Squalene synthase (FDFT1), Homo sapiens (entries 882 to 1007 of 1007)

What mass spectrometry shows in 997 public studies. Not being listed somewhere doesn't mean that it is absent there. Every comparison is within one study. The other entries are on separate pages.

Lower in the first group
* long-term estrogen-deprived (LTED) vs parental, both serum-starved and unstimulated, in human MCF7 breast cancer cells: 1.7-fold (n=3)
* tamoxifen-resistant (TAMR) vs parental, both serum-starved and unstimulated, in human MCF7 breast cancer cells: 13-fold (n=3)
* tamoxifen-resistant (TAMR) cells with 4-hydroxytamoxifen vs parental cells in normal medium, in human MCF7 breast cancer cells: 2.9-fold (n=3)
* palbociclib (7 days) vs DMSO, serum-free medium for the last 24 h, in human MDA-MB-231 breast cancer cells: 1.4-fold (n=3)
* Melbourne Medium vs conventional DMEM, both in 2D culture, in human MDA-MB-231 breast cancer cells: 2.6-fold (n=4)
* actinomycin D (18 h) vs untreated, in human MDA-MB-231 breast cancer cells: 1.6-fold (n=5)
* BMH-21 (18 h) vs untreated, in human MDA-MB-231 breast cancer cells: 1.6-fold (n=5)
* TR-57 (150 nM, 48 h) vs DMSO vehicle, in human MDA-MB-231 triple-negative breast cancer cells: 2.5-fold (n=11)
* MDA-MB-231 triple-negative breast cancer cells vs non-tumorigenic MCF-10A cells, in human MDA-MB-231 breast cancer cells vs human MCF-10A breast epithelial cells: 13-fold (n=9)
* dexamethasone plus spironolactone 10 µM vs solvent control, in human MM1.S multiple myeloma cells: 2.6-fold (n=4)
* PMA vs untreated, in human MO3.13 oligodendroglial cell line: 1.7-fold (n=3)
* 100 nM crenolanib vs DMSO control, in human MOLM-14 acute myeloid leukemia cells: 1.6-fold (n=3)
* crenolanib plus HPI-1 combination vs DMSO control, in human MOLM-14 acute myeloid leukemia cells: 1.8-fold (n=3)
* 100 nM crenolanib vs DMSO control, in extracellular vesicles secreted by human MOLM-14 acute myeloid leukemia cells: 1.8-fold (n=3)
* 10 nM crenolanib plus 50 nM HPI-1 vs DMSO control, in extracellular vesicles secreted by human MOLM-14 acute myeloid leukemia cells: 1.9-fold (n=3)
* doxycycline-induced CDS2 knockout vs DMSO vehicle, in human MP41 uveal melanoma cells expressing Cas9 with a doxycycline-inducible CDS2 sgRNA: 1.5-fold (n=3)
* IGF1 supplementation vs none, day 10 of differentiation, in primary human myotubes differentiated in culture from skeletal muscle myoblasts in serum-free medium: 1.5-fold (n=4)
* DNMT3L knockout vs wild type, in chromatin-enriched fraction of human H9 naive pluripotent stem cells: 1.5-fold (n=3)
* IFN-γ (48 h) vs no IFN-γ, both with negative control siRNA, in human NCI-H1944 lung adenocarcinoma cells: 1.6-fold (n=3)
* IFN-γ (48 h) vs no IFN-γ, both with PTP4A1 siRNA, in human NCI-H1944 lung adenocarcinoma cells: 1.5-fold (n=3)
* CDS2 knockout vs control sgRNA, in human NCI-H2030 lung cancer cells: 1.6-fold (n=4)
* day 21 neural stem cells vs day 0 iPSCs, in 3D neural stem cell spheroids derived from human SBAD2 iPSCs by neural induction vs human SBAD2 induced pluripotent stem cells: 1.7-fold (n=5)
* day 120 vs day 40 in hSYN1::dTomato+ neurons, in hSYN1::dTomato-positive cells FACS-sorted from telencephalic organoids grown from human H9 dual reporter stem cells: 1.9-fold (n=3)
* 500 nM brequinar (7 days) vs DMSO, in human PaTu-8902 pancreatic cancer cells: 1.8-fold (n=3)
* 5 uM brequinar (7 days) vs DMSO, in human PaTu-8902 pancreatic cancer cells: 4.3-fold (n=3)
* PC3 prostate cancer cells vs benign RWPE-1 cells, both in MEM, in human PC3 prostate cancer cells vs human RWPE-1 benign prostate epithelial cells: 2.3-fold (n=3)
* compound T (48 h) vs DMSO, in human PC3 cells: 6.9-fold (n=3)
* β-boswellic acid (50 µM, 48 h) vs untreated, in human PC-3 prostate cancer cells: 2-fold (n=3)
* STAU1 knockdown vs control, in human RD embryonal rhabdomyosarcoma cells: 1.5-fold (n=3)
* day 3 vs day 0 of neuronal induction, 2D culture, in human ReNcell neural stem cells differentiated into neurons: 1.5-fold (n=2)
* day 8 vs day 0 of neuronal induction, 2D culture, in human ReNcell neural stem cells differentiated into neurons: 1.6-fold (n=2)
* day 18 vs day 0 of neuronal induction, 2D culture, in human ReNcell neural stem cells differentiated into neurons: 2.5-fold (n=2)
* palbociclib 6 days vs 2 days, in human RPE1 cells arrested in G1 with palbociclib: 1.3-fold (n=3)
* KSFM vs MEM culture medium in RWPE-1 cells, in human RWPE-1 benign prostate epithelial cells: 1.8-fold (n=3)
* 10 µM TBBPA vs DMSO (8 days), in in vitro differentiated human SGBS adipocytes: 2.8-fold (n=4)
* retinoic acid (7 days) vs vehicle, in human SH-SY5Y neuroblastoma cells: quantified only in vehicle 7 d (n=3)
* FT671 vs DMSO, undifferentiated, in human SH-SY5Y neuroblastoma cells: 1.9-fold (n=3)
* CDS2 knockout vs control sgRNA, in human SK-MEL-2 melanoma cells: 2.1-fold (n=4)
* 4 days vs 0 min of differentiation, in human pluripotent stem cells differentiating into cerebral organoids: 1.4-fold (n=4)
* 8 days vs 0 min of differentiation, in human pluripotent stem cells differentiating into cerebral organoids: 1.4-fold (n=4)
* MZ1-resistant vs parental, in human SUM159 breast cancer cells: 2.9-fold (n=4)
* miR-497-5p mimic vs negative control mimic, in human SW480 colorectal cancer cells: 2-fold (n=3)
* SW620 vs SW480 cells, in human SW620 colorectal adenocarcinoma cells vs human SW480 colorectal adenocarcinoma cells: 2.3-fold (n=3)
* chronic vs acute stimulation at day 6, in in vitro stimulated primary human T cells: 1.8-fold (n=3)
* DYRK1A inhibitor SM13797 (12 h) vs DMSO, in human THP-1 cells: 1.3-fold (n=3)
* PMA-differentiated M0 macrophages vs undifferentiated THP-1 monocytes, in PMA-differentiated human THP-1 macrophages vs human THP-1 cells: 3.3-fold (n=3)
* DON vs untreated, in human U1 promonocytic cells latently infected with HIV-1: 1.4-fold (n=3)
* DYRK1A knockdown (doxycycline 72 h) vs same cells without doxycycline, in human U251 glioblastoma cells carrying doxycycline-inducible shRNA: 2.1-fold (n=3)
* temozolomide for 3 days vs untreated, in human U251 glioblastoma cells under continuous temozolomide treatment: 4-fold (n=5)
* temozolomide for 6 days vs untreated, in human U251 glioblastoma cells under continuous temozolomide treatment: 5.7-fold (n=5)
* temozolomide for 10 days vs untreated, in human U251 glioblastoma cells under continuous temozolomide treatment: 3.1-fold (n=5)
* temozolomide for 13 days vs untreated, in human U251 glioblastoma cells under continuous temozolomide treatment: 2.5-fold (n=5)
* temozolomide for 21 days vs untreated, in human U251 glioblastoma cells under continuous temozolomide treatment: 1.8-fold (n=5)
* prostratin vs untreated, in human U937 promonocytic cells: 1.7-fold (n=3)
* DON vs untreated, in human U937 promonocytic cells: 2-fold (n=3)
* DON plus prostratin vs untreated, in human U937 promonocytic cells: 1.8-fold (n=3)
* 100 mM ethanol for 48 h vs untreated, in human VL-17A cells (HepG2 derivative overexpressing alcohol dehydrogenase and CYP2E1): 2.2-fold (n=5)
* TA shRNA knockdown vs no knockdown, both with doxycycline for 9 days, in human WaGa Merkel cell carcinoma cells: 2.3-fold (n=3)
* etoposide-resistant WERI-ETOR vs parental WERI-RB1, in human WERI-RB1 retinoblastoma cells: 1.7-fold (n=5)

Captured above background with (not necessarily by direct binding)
* HA-EDEM2 pull-down vs empty vector pull-down, in anti-HA pull-downs from human A375 melanoma cells: 34-fold (n=3)
* ILS-1 probe vs DMSO, in avidin pull-downs of the soluble fraction from human A549 cells: 3.5-fold (n=6)
* calnexin-HA pull-down vs untagged-cell pull-down, mock-infected, in anti-HA pull-downs of ER-enriched post-mitochondrial fractions from human A549 cells: 4.6-fold (n=6)
* 3xFLAG-AMBRA1 pull-down vs 3xFLAG alone, both with pevonedistat, in anti-FLAG pull-downs from human BT-12 atypical teratoid rhabdoid tumor cells: quantified only in BT12 AMBRA1 inhibitor (n=5)
* TXNDC15-GFP pull-down vs control IP, in GFP pull-downs from human cultured epithelial cells: 370-fold (n=2)
* anti-RBPMS pull-down vs IgG control, in immunoprecipitates from human embryonic stem cells: quantified only in RBPMS IP (n=3)
* x-alk-IAA probe with UV vs DMSO vehicle, in neutravidin pull-downs of clicked probe-labeled proteins from human epithelial cancer cells: 38-fold (n=4)
* x-alk-IAA probe with UV vs without UV, in neutravidin pull-downs of clicked probe-labeled proteins from human epithelial cancer cells: 12-fold (n=4)
* x-alk-TA probe with UV vs without UV, in neutravidin pull-downs of clicked probe-labeled proteins from human epithelial cancer cells: quantified only in x-alk-TA UV (n=4)
* wild-type GCase pull-down vs empty vector control, in anti-FLAG pull-downs from human Flp-In T-REx HEK293 cells inducibly expressing V5-FLAG-tagged GCase or empty vector: 17-fold (n=2)
* E326K GCase pull-down vs empty vector control, in anti-FLAG pull-downs from human Flp-In T-REx HEK293 cells inducibly expressing V5-FLAG-tagged GCase or empty vector: 18-fold (n=2)
* L444P GCase pull-down vs empty vector control, in anti-FLAG pull-downs from human Flp-In T-REx HEK293 cells inducibly expressing V5-FLAG-tagged GCase or empty vector: 19-fold (n=2)
* FLAG-SFXN4 pull-down vs control pull-down, in anti-FLAG pull-downs from human HEK293 cells: 3.6-fold (n=3)
* SLC12A6 pull-down vs GFP-SH control pull-down, in Strep-Tactin pull-downs from human HEK293 cells with doxycycline-induced tagged protein expression: 330-fold (n=2)
* SLC6A8 wild-type pull-down vs GFP alone, in Strep-Tactin pull-downs from human HEK293 Jump-In cells expressing Strep-HA tagged bait: 22-fold (n=2)
* eGFP-FAN1 pull-down vs parental cells without GFP-FAN1, in GFP-Trap pull-downs from nuclear-enriched extracts of human HEK293 Flp-In T-REx cells: 8.7-fold (n=4)
* ZDHHC20(Y181G) vs wild-type ZDHHC20, both labelled with 18-Bz probe, in probe-labelled, click-enriched proteins from human HEK293T cells overexpressing ZDHHC20: 2.1-fold (n=4)
* Af1521 beads vs empty beads, with wild-type PARP14 expressed, in Af1521 macrodomain pull-downs from human HEK293T cells expressing YFP-PARP14 vs empty control-bead pull-downs from human HEK293T cells expressing YFP-PARP14: quantified only in WT Af1521 (n=5, technical repeats)
* PLD3-FLAG pull-down vs untagged PLD3 control, in anti-FLAG pull-downs from human HEK293T cells co-expressing PLD3 and FICD: 23-fold (n=3)
* FICD-FLAG pull-down vs untagged FICD control, in anti-FLAG pull-downs from human HEK293T cells co-expressing FICD and PLD3: 15-fold (n=3)
* TOMM22-FLAG pull-down vs empty vector pull-down, in anti-FLAG pull-downs from mitochondria of human HEK293T cells: 2-fold (n=4)
* TOMM22-FLAG pull-down vs empty vector pull-down, both after tBu-PhoX crosslinking, in anti-FLAG pull-downs from mitochondria of human HEK293T cells: 2.5-fold (n=5)
* ER-tag anti-HA IP vs control-tag IP, in human HEK293T cells expressing EMC3-mScarlet epitope-tag constructs: quantified only in ER IP (n=3)
* probe OXS008450 (5 uM) pull-down vs DMSO vehicle, in photo-affinity probe pull-downs from human HL-60 cells: quantified only in Probe (n=3)
* GFP-PRICKLE1 pull-down vs GFP alone, in anti-GFP pull-downs from human MDA-MB-231 breast cancer cells stably expressing GFP or GFP-PRICKLE1: quantified only in GFP-PRICKLE1 (n=2)
* endocytosed biotinylated capture vs control capture, hypoxia, in streptavidin pull-downs from patient-derived glioblastoma culture U3017MG: 4.4-fold (n=3)
* probe 2 vs Navtemadlin alone without probe, in streptavidin-enriched proteins from human SJSA-1 cells photo-crosslinked with clickable probes: quantified only in Probe 2 (n=4)
* OB-b3 probe (1 µM) vs null probe (20 µM), in biotin-azide Neutravidin pull-downs of photo-crosslinked probe-labelled proteins from human SJSA-1 cells: quantified only in OB-b3 probe (n=4)
* PP-2 probe (5 µM) vs null probe (20 µM), in biotin-azide Neutravidin pull-downs of photo-crosslinked probe-labelled proteins from human SJSA-1 cells: quantified only in PP-2 probe (n=4)
* OB-b3 probe vs parent compound OB-b alone, in streptavidin-type (NeutrAvidin) enrichment of probe-labelled proteins from human SJSA-1 cells: quantified only in probe (n=4)
* probe PP-2 vs parent compound without probe, in biotin-neutravidin enrichments of photo-crosslinked, clicked proteins from human SJSA-1 osteosarcoma cells: quantified only in probe (n=4)
* NS2A BioID vs negative control, in BioID proximity-labelled proteins from human T-REx HEK293 cells: 7.5-fold (n=3)
* NS4A BioID vs negative control, in BioID proximity-labelled proteins from human T-REx HEK293 cells: 7.3-fold (n=4)
* YFP-PML pull-down vs wild-type control pull-down, both untreated, in anti-GFP nanobody pull-downs from nuclear extracts of human U2OS cells: 4.2-fold (n=4)
* YFP-PML pull-down vs wild-type control pull-down, both treated with 1 uM arsenic for 2 h, in anti-GFP nanobody pull-downs from nuclear extracts of human U2OS cells: 4.4-fold (n=4)
* GFP-FAM134B pull-down vs GFP alone, in anti-GFP pull-downs from human U2OS cells: quantified only in FAM134B DMSO (n=3)
* endocytosed biotinylated capture vs control capture, hypoxia, in streptavidin pull-downs from human U87MG glioma cells: 2.8-fold (n=3)

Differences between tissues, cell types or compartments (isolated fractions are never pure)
* embryonal carcinoma cells vs foreskin fibroblasts, in Homo sapiens: 1.8-fold lower (n=3)
* membrane/organelle fraction vs cytosol, resting cells, in Homo sapiens CD4+ T cells: 2.3-fold higher (n=3)
* cortical plate vs ventricular zone, in microdissected layers of human developing neocortex: 2.9-fold lower (n=4, technical repeats)
* cultured fibroblasts vs cultured keratinocytes, in Homo sapiens: 5.6-fold lower (n=5)
* fibroblasts vs embryonic stem cells, in Homo sapiens: 5.4-fold lower (n=3)
* fibroblasts vs iPSCs, in Homo sapiens: 4.5-fold lower (n=3)
* foreskin fibroblasts vs H9 embryonic stem cells, in Homo sapiens: 2.5-fold lower (n=3)
* foreskin fibroblasts vs HS980 embryonic stem cells, in Homo sapiens: 2.8-fold lower (n=3)
* nuclear vs cytoplasmic fraction, mock-infected, in Homo sapiens foreskin fibroblasts: 2-fold lower (n=3)
* immortalized HCMEC/D3 cells vs primary HBMVEC, in Homo sapiens: 1.8-fold lower (n=3)
* HCT116 vs HCT15 cells, both with BSA vehicle, in Homo sapiens: 3.6-fold lower (n=6)
* nuclear fraction vs cytoplasmic fraction, in Homo sapiens HEK293F cells: 6.2-fold lower (n=4)
* microsomes vs cell lysate, in human HEK293T cells expressing cleavable epitope-tagged REEP5: 1.8-fold higher (n=3)
* microsomes vs cell lysate, in human HEK293T cells expressing cleavable epitope-tagged SEC61b: 1.8-fold higher (n=3)
* HepG2 cells vs PH5CH hepatocytes, in Homo sapiens: 2-fold higher (n=3)
* HT-29 cells vs iPSCs, in Homo sapiens: 11-fold lower (n=3)
* Huh-7 Lunet hepatoma cells vs HEK293 cells, in Homo sapiens: 3.6-fold higher (n=4)
* HUVECs vs iPSCs, in Homo sapiens: 16-fold lower (n=3)
* hiPS cells vs HEK293 cells, both carrying inducible KRAB-dCas9, in Homo sapiens: 10-fold higher (n=3)
* KURAMOCHI vs NIHOVCAR3 cells, in Homo sapiens: 2.2-fold lower (n=6)
* KURAMOCHI vs CAOV3 cells, in Homo sapiens: 5.7-fold lower (n=6)
* low-density vs normal-density neutrophils, both from G-CSF-treated donors, in Homo sapiens: 11-fold higher (n=6)
* MCF-7 vs HEK293 cells, in Homo sapiens: 1.5-fold lower (n=3)
* MoVes vs small EVs, in extracellular vesicles from human MDA-MB-231 breast cancer cells: 12-fold higher (n=3)
* hSYN1::dTomato+ neurons vs SOX2::EGFP+ progenitors at day 40, in Homo sapiens: 1.7-fold lower (n=3)
* PC3 vs 22RV1 cells, both vehicle controls in full medium, in Homo sapiens: 9.1-fold lower (n=2)
* RKO cells vs iPSCs, in Homo sapiens: 10-fold lower (n=3)
* skull vs pelvis, in Homo sapiens: 2.1-fold higher (n=15)

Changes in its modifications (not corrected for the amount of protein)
* K138 acetylation (P37268): HDAC3 knockout with catalytically inactive HDAC3 vs wild type, in human HAP1 cells: 1.4-fold higher (n=3)
* K358 acetylation (P37268): HDAC3 knockout with catalytically inactive HDAC3 vs wild type, in human HAP1 cells: 1.4-fold higher (n=3)